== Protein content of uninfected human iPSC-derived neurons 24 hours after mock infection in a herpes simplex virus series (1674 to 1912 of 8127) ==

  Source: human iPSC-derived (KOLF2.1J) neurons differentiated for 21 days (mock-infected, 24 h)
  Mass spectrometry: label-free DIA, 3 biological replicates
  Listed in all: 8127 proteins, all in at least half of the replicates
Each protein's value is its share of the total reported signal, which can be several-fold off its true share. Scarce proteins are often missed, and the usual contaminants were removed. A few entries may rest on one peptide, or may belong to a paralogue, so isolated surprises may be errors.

rank,gene,protein id,protein name,amount (ppm)
1674,PRUNE1,Q86TP1,Exopolyphosphatase PRUNE1,63
1675,HARS2,P49590,"Histidine--tRNA ligase, mitochondrial",63
1676,HINT3,Q9NQE9,Adenosine 5'-monophosphoramidase HINT3,62
1677,BCR,P11274,Breakpoint cluster region protein,62
1678,HGS,O14964,Hepatocyte growth factor-regulated tyrosine kinase substrate,62
1679,KLC2,Q9H0B6,Kinesin light chain 2,62
1680,RAB22A/RAB31,Q9UL26,Ras-related protein Rab-22A,62
1681,RABL6,Q3YEC7,Rab-like protein 6,62
1682,CPT2,P23786,"Carnitine O-palmitoyltransferase 2, mitochondrial",62
1683,SLC18A3,Q16572,Vesicular acetylcholine transporter,62
1684,ANXA6,P08133,Annexin A6,62
1685,CDH2,P19022,Cadherin-2,62
1686,DCTN6,O00399,Dynactin subunit 6,62
1687,MRPL17,Q9NRX2,Large ribosomal subunit protein bL17m,62
1688,GPRIN1,Q7Z2K8,G protein-regulated inducer of neurite outgrowth 1,62
1689,TMED7,Q9Y3B3,Transmembrane emp24 domain-containing protein 7,62
1690,AIMP1,Q12904,Aminoacyl tRNA synthase complex-interacting multifunctional protein 1,62
1691,SNRPA,P09012,U1 small nuclear ribonucleoprotein A,62
1692,GNA11,P29992,Guanine nucleotide-binding protein subunit alpha-11,62
1693,RABGGTA,Q92696,Geranylgeranyl transferase type-2 subunit alpha,62
1694,EIF2B1,Q14232,Translation initiation factor eIF2B subunit alpha,62
1695,UBE2Z,Q9H832,Ubiquitin-conjugating enzyme E2 Z,62
1696,TEX10,Q9NXF1,Testis-expressed protein 10,62
1697,SCFD1,Q8WVM8,Sec1 family domain-containing protein 1,62
1698,FAM162A,Q96A26,Protein FAM162A,61
1699,IGSF3,O75054,Immunoglobulin superfamily member 3,61
1700,NDUFB9,Q9Y6M9,NADH dehydrogenase [ubiquinone] 1 beta subcomplex subunit 9,61
1701,NUDCD3,Q8IVD9,NudC domain-containing protein 3,61
1702,PPIL3,Q9H2H8,Peptidyl-prolyl cis-trans isomerase-like 3,61
1703,VPS18,Q9P253,Vacuolar protein sorting-associated protein 18 homolog,61
1704,RASA1,P20936,Ras GTPase-activating protein 1,61
1705,COPS7B,Q9H9Q2,COP9 signalosome complex subunit 7b,61
1706,KIF1A,Q12756,Kinesin-like protein KIF1A,61
1707,PRPF40A,O75400,Pre-mRNA-processing factor 40 homolog A,61
1708,PKN1,Q16512,Serine/threonine-protein kinase N1,61
1709,SPRYD4,Q8WW59,SPRY domain-containing protein 4,61
1710,MAP7D1,Q3KQU3,MAP7 domain-containing protein 1,60
1711,NUBP1,P53384,Cytosolic Fe-S cluster assembly factor NUBP1,60
1712,CBLB,Q13191,E3 ubiquitin-protein ligase CBL-B,60
1713,SSR1,P43307,Translocon-associated protein subunit alpha,60
1714,NDUFA8,P51970,NADH dehydrogenase [ubiquinone] 1 alpha subcomplex subunit 8,60
1715,GAR1,Q9NY12,H/ACA ribonucleoprotein complex subunit 1,60
1716,EIF3K,Q9UBQ5,Eukaryotic translation initiation factor 3 subunit K,60
1717,RETREG3,Q86VR2,Reticulophagy regulator 3,60
1718,BRAF,P15056,Serine/threonine-protein kinase B-raf,60
1719,TPT1,Q56UQ5,TPT1-like protein,60
1720,SRGAP2/SRGAP2C,O75044,SLIT-ROBO Rho GTPase-activating protein 2,60
1721,PPOX,P50336,Protoporphyrinogen oxidase,60
1722,RAPH1,Q70E73,Ras-associated and pleckstrin homology domains-containing protein 1,60
1723,NLGN2,Q8NFZ4,Neuroligin-2,60
1724,MRPL24,Q96A35,Large ribosomal subunit protein uL24m,60
1725,REM2,Q8IYK8,GTP-binding protein REM 2,60
1726,ACTL6B,O94805,Actin-like protein 6B,60
1727,RAB3GAP1,Q15042,Rab3 GTPase-activating protein catalytic subunit,59
1728,ETHE1,O95571,"Persulfide dioxygenase ETHE1, mitochondrial",59
1729,CFAP20,Q9Y6A4,Cilia- and flagella-associated protein 20,59
1730,GRK3/GRK2,P35626,G protein-coupled receptor kinase 3,59
1731,CBX1,P83916,Chromobox protein homolog 1,59
1732,DYNLT1,P63172,Dynein light chain Tctex-type 1,59
1733,NRP1,O14786,Neuropilin-1,59
1734,UBE2D4/UBE2D1,Q9Y2X8,Ubiquitin-conjugating enzyme E2 D4,59
1735,TMCO1,Q9UM00,Calcium load-activated calcium channel,59
1736,TMED5,Q9Y3A6,Transmembrane emp24 domain-containing protein 5,59
1737,POLDIP2,Q9Y2S7,Polymerase delta-interacting protein 2,59
1738,SRI,P30626,Sorcin,59
1739,MRPS17,Q9Y2R5,Small ribosomal subunit protein uS17m,59
1740,SNX18,Q96RF0,Sorting nexin-18,59
1741,RAD23A/RAD23B,P54725,UV excision repair protein RAD23 homolog A,59
1742,ACOT1/ACOT2,Q86TX2,Acyl-coenzyme A thioesterase 1,59
1743,SEPHS1,P49903,"Selenide, water dikinase 1",59
1744,ABCE1,P61221,ATP-binding cassette sub-family E member 1,59
1745,CEPT1,Q9Y6K0,Choline/ethanolaminephosphotransferase 1,59
1746,DTYMK,P23919,Thymidylate kinase,59
1747,TM9SF4,Q92544,Transmembrane 9 superfamily member 4,58
1748,RPL29,P47914,Large ribosomal subunit protein eL29,58
1749,TMEM63B,Q5T3F8,Mechanosensitive cation channel TMEM63B,58
1750,PTPN11,Q06124,Tyrosine-protein phosphatase non-receptor type 11,58
1751,EML5,Q05BV3,Echinoderm microtubule-associated protein-like 5,58
1752,BPNT1,O95861,"3'(2'),5'-bisphosphate nucleotidase 1",58
1753,CHAT,P28329,Choline O-acetyltransferase,58
1754,ECPAS,Q5VYK3,Proteasome adapter and scaffold protein ECM29,58
1755,DCTN2,Q13561,Dynactin subunit 2,58
1756,DIS3L2,Q8IYB7,DIS3-like exonuclease 2,58
1757,SHPRH,Q149N8,E3 ubiquitin-protein ligase SHPRH,58
1758,DLGAP4,Q9Y2H0,Disks large-associated protein 4,58
1759,VAPB,O95292,Vesicle-associated membrane protein-associated protein B/C,58
1760,SGTA,O43765,Small glutamine-rich tetratricopeptide repeat-containing protein alpha,58
1761,TNPO3,Q9Y5L0,Transportin-3,58
1762,SRP54,P61011,Signal recognition particle subunit SRP54,58
1763,NDUFA2,O43678,NADH dehydrogenase [ubiquinone] 1 alpha subcomplex subunit 2,58
1764,BCS1L,Q9Y276,Mitochondrial chaperone BCS1,58
1765,DYNC1I1,O14576,Cytoplasmic dynein 1 intermediate chain 1,57
1766,NTPCR,Q9BSD7,Cancer-related nucleoside-triphosphatase,57
1767,KIF3B,O15066,Kinesin-like protein KIF3B,57
1768,ARHGAP22,Q7Z5H3,Rho GTPase-activating protein 22,57
1769,DIRAS2,Q96HU8,GTP-binding protein Di-Ras2,57
1770,C8orf82,Q6P1X6,UPF0598 protein C8orf82,57
1771,RBM12,Q9NTZ6,RNA-binding protein 12,57
1772,MMUT,P22033,"Methylmalonyl-CoA mutase, mitochondrial",57
1773,MCM5,P33992,DNA replication licensing factor MCM5,57
1774,ADGRG1,Q9Y653,Adhesion G-protein coupled receptor G1,57
1775,MFN2,O95140,Mitofusin-2,57
1776,LAMTOR2,Q9Y2Q5,Ragulator complex protein LAMTOR2,57
1777,RBM12B,Q8IXT5,RNA-binding protein 12B,57
1778,CUTA,O60888,Protein CutA,57
1779,ADGB,Q8N7X0,Androglobin,57
1780,RABIF,P47224,Guanine nucleotide exchange factor MSS4,57
1781,NAV1,Q8NEY1,Neuron navigator 1,57
1782,NAXD,Q8IW45,ATP-dependent (S)-NAD(P)H-hydrate dehydratase,57
1783,TMEM14C,Q9P0S9,Transmembrane protein 14C,57
1784,SF3A1,Q15459,Splicing factor 3A subunit 1,57
1785,COX7C,P15954,"Cytochrome c oxidase subunit 7C, mitochondrial",57
1786,TPPP3,Q9BW30,Tubulin polymerization-promoting protein family member 3,57
1787,SYNE1,Q8NF91,Nesprin-1,57
1788,RUNDC3A,Q59EK9,RUN domain-containing protein 3A,57
1789,ONECUT2/ONECUT3/ONECUT1,O95948,One cut domain family member 2,57
1790,THOC3,Q96J01,THO complex subunit 3,56
1791,FKBP1A,P62942,Peptidyl-prolyl cis-trans isomerase FKBP1A,56
1792,VPS33A,Q96AX1,Vacuolar protein sorting-associated protein 33A,56
1793,NAE1,Q13564,NEDD8-activating enzyme E1 regulatory subunit,56
1794,FLOT1,O75955,Flotillin-1,56
1795,NDUFB3,O43676,NADH dehydrogenase [ubiquinone] 1 beta subcomplex subunit 3,56
1796,PCNA,P12004,Proliferating cell nuclear antigen,56
1797,ADD3,Q9UEY8,Gamma-adducin,56
1798,IPO4,Q8TEX9,Importin-4,56
1799,ATL2,Q8NHH9,Atlastin-2,56
1800,ELMO2,Q96JJ3,Engulfment and cell motility protein 2,56
1801,CNOT1,A5YKK6,CCR4-NOT transcription complex subunit 1,56
1802,PRKCA,P17252,Protein kinase C alpha type,56
1803,OSBPL9,Q96SU4,Oxysterol-binding protein-related protein 9,56
1804,UFC1,Q9Y3C8,Ubiquitin-fold modifier-conjugating enzyme 1,56
1805,VCPIP1,Q96JH7,Deubiquitinating protein VCPIP1,56
1806,RAB39B,Q96DA2,Ras-related protein Rab-39B,56
1807,SELENOH,Q8IZQ5,Selenoprotein H,56
1808,COPG1,Q9Y678,Coatomer subunit gamma-1,56
1809,GFM1,Q96RP9,"Elongation factor G, mitochondrial",56
1810,EIF6,P56537,Eukaryotic translation initiation factor 6,56
1811,LARS2,Q15031,"Leucine--tRNA ligase, mitochondrial",55
1812,ADSL,P30566,Adenylosuccinate lyase,55
1813,MARK3,P27448,MAP/microtubule affinity-regulating kinase 3,55
1814,MSI2,Q96DH6,RNA-binding protein Musashi homolog 2,55
1815,RNPEP,Q9H4A4,Aminopeptidase B,55
1816,LSM7,Q9UK45,U6 snRNA-associated Sm-like protein LSm7,55
1817,SERINC1,Q9NRX5,Serine incorporator 1,55
1818,MRPL19,P49406,Large ribosomal subunit protein bL19m,55
1819,AKT1,P31749,RAC-alpha serine/threonine-protein kinase,55
1820,TCEA1/TCEA2,P23193,Transcription elongation factor A protein 1,55
1821,FNTA,P49354,Protein farnesyltransferase/geranylgeranyltransferase type-1 subunit alpha,55
1822,RPL37AP8/RPL37A,A6NKH3,Putative ribosomal protein eL43-like,55
1823,SMAD1/SMAD9,Q15797,Mothers against decapentaplegic homolog 1,55
1824,STUB1,Q9UNE7,E3 ubiquitin-protein ligase CHIP,55
1825,LIN7C,Q9NUP9,Protein lin-7 homolog C,55
1826,DMXL2,Q8TDJ6,DmX-like protein 2,55
1827,PMPCB,O75439,Mitochondrial-processing peptidase subunit beta,55
1828,EXOC5,O00471,Exocyst complex component 5,55
1829,DUT,P33316,"Deoxyuridine 5'-triphosphate nucleotidohydrolase, mitochondrial",55
1830,RRM1,P23921,Ribonucleoside-diphosphate reductase large subunit,55
1831,EI24,O14681,Etoposide-induced protein 2.4 homolog,55
1832,GGPS1,O95749,Geranylgeranyl pyrophosphate synthase,55
1833,TRIM71,Q2Q1W2,E3 ubiquitin-protein ligase TRIM71,55
1834,IVD,P26440,"Isovaleryl-CoA dehydrogenase, mitochondrial",55
1835,NDUFAF3,Q9BU61,NADH dehydrogenase [ubiquinone] 1 alpha subcomplex assembly factor 3,55
1836,LLGL1,Q15334,Lethal(2) giant larvae protein homolog 1,55
1837,UNC119B/UNC119,A6NIH7,Protein unc-119 homolog B,55
1838,ARR3,P36575,Arrestin-C,55
1839,VPS11,Q9H270,Vacuolar protein sorting-associated protein 11 homolog,55
1840,NUDCD1,Q96RS6,NudC domain-containing protein 1,55
1841,PGM1,P36871,Phosphoglucomutase-1,55
1842,MECP2,P51608,Methyl-CpG-binding protein 2,55
1843,PGP,A6NDG6,Glycerol-3-phosphate phosphatase,54
1844,MRPS9,P82933,Small ribosomal subunit protein uS9m,54
1845,CERS6,Q6ZMG9,Ceramide synthase 6,54
1846,EML1,O00423,Echinoderm microtubule-associated protein-like 1,54
1847,MRPL11,Q9Y3B7,Large ribosomal subunit protein uL11m,54
1848,DDX21,Q9NR30,Nucleolar RNA helicase 2,54
1849,NHLRC2,Q8NBF2,NHL repeat-containing protein 2,54
1850,MRPS34,P82930,Small ribosomal subunit protein mS34,54
1851,NUP155,O75694,Nuclear pore complex protein Nup155,54
1852,HECW1,Q76N89,E3 ubiquitin-protein ligase HECW1,54
1853,TMX3,Q96JJ7,Protein disulfide-isomerase TMX3,54
1854,APOO,Q9BUR5,MICOS complex subunit MIC26,54
1855,SRP72,O76094,Signal recognition particle subunit SRP72,54
1856,PLAA,Q9Y263,Phospholipase A-2-activating protein,54
1857,NME3,Q13232,Nucleoside diphosphate kinase 3,54
1858,UBXN1,Q04323,UBX domain-containing protein 1,54
1859,MRPL47,Q9HD33,Large ribosomal subunit protein uL29m,54
1860,ADAM11,O75078,Disintegrin and metalloproteinase domain-containing protein 11,54
1861,LSM12,Q3MHD2,Protein LSM12,54
1862,SPECC1L,Q69YQ0,Cytospin-A,54
1863,DHX36,Q9H2U1,ATP-dependent DNA/RNA helicase DHX36,54
1864,NUDT5,Q9UKK9,ADP-sugar pyrophosphatase,53
1865,GCDH,Q92947,"Glutaryl-CoA dehydrogenase, mitochondrial",53
1866,HSD17B7,P56937,3-keto-steroid reductase/17-beta-hydroxysteroid dehydrogenase 7,53
1867,PPCS,Q9HAB8,Phosphopantothenate--cysteine ligase,53
1868,GOLT1B,Q9Y3E0,Vesicle transport protein GOT1B,53
1869,DDX23,Q9BUQ8,Probable ATP-dependent RNA helicase DDX23,53
1870,TPD52,P55327,Tumor protein D52,53
1871,TCOF1,Q13428,Treacle protein,53
1872,MAOA,P21397,Amine oxidase [flavin-containing] A,53
1873,FAM171A2,A8MVW0,Protein FAM171A2,53
1874,MRPL37,Q9BZE1,Large ribosomal subunit protein mL37,53
1875,RER1,O15258,Protein RER1,53
1876,NUMBL,Q9Y6R0,Numb-like protein,53
1877,HDLBP,Q00341,Vigilin,53
1878,AKAP12,Q02952,A-kinase anchor protein 12,53
1879,KTN1,Q86UP2,Kinectin,53
1880,PICALM,Q13492,Phosphatidylinositol-binding clathrin assembly protein,53
1881,GSTZ1,O43708,Maleylacetoacetate isomerase,53
1882,DIAPH1,O60610,Protein diaphanous homolog 1,53
1883,RANGAP1,P46060,Ran GTPase-activating protein 1,53
1884,FLNA,P21333,Filamin-A,53
1885,PLGRKT,Q9HBL7,Plasminogen receptor (KT),53
1886,CAMK1D,Q8IU85,Calcium/calmodulin-dependent protein kinase type 1D,53
1887,C11orf68,Q9H3H3,UPF0696 protein C11orf68,53
1888,ACADVL,P49748,"Very long-chain specific acyl-CoA dehydrogenase, mitochondrial",53
1889,CNTN2,Q02246,Contactin-2,53
1890,MLEC,Q14165,Malectin,52
1891,PPP2R2D,Q66LE6,Serine/threonine-protein phosphatase 2A 55 kDa regulatory subunit B delta isoform,52
1892,TUSC3,Q13454,Dolichyl-diphosphooligosaccharide--protein glycosyltransferase subunit TUSC3,52
1893,G3BP1,Q13283,Ras GTPase-activating protein-binding protein 1,52
1894,CACNB1/CACNB4,Q02641,Voltage-dependent L-type calcium channel subunit beta-1,52
1895,GGA1,Q9UJY5,ADP-ribosylation factor-binding protein GGA1,52
1896,EXOC7,Q9UPT5,Exocyst complex component 7,52
1897,DOCK7,Q96N67,Dedicator of cytokinesis protein 7,52
1898,MRPL1,Q9BYD6,Large ribosomal subunit protein uL1m,52
1899,SNAP25,P60880,Synaptosomal-associated protein 25,52
1900,EIF3J,O75822,Eukaryotic translation initiation factor 3 subunit J,52
1901,VANGL2,Q9ULK5,Vang-like protein 2,52
1902,FIBP,O43427,Acidic fibroblast growth factor intracellular-binding protein,52
1903,BIN1,O00499,Myc box-dependent-interacting protein 1,52
1904,KRT8,P05787,"Keratin, type II cytoskeletal 8",52
1905,SLC7A1,P30825,High affinity cationic amino acid transporter 1,52
1906,VIPAS39,Q9H9C1,Spermatogenesis-defective protein 39 homolog,52
1907,RALGAPB,Q86X10,Ral GTPase-activating protein subunit beta,52
1908,NCK2,O43639,Cytoplasmic protein NCK2,52
1909,LSM14B,Q9BX40,Protein LSM14 homolog B,52
1910,SRGAP3,O43295,SLIT-ROBO Rho GTPase-activating protein 3,52
1911,PRKCD,Q05655,Protein kinase C delta type,52
1912,RHOC,P08134,Rho-related GTP-binding protein RhoC,52